UMP-CMP kinase (XP_017292846.1) in Kryptolebias marmoratus

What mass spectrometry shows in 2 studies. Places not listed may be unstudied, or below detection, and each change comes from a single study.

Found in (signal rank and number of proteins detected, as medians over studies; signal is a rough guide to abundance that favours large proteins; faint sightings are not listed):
forebrain | no. 390 of 1200 (1 study)
brain | no. 350 of 810 (1 study)
liver | no. 370 of 800 (1 study)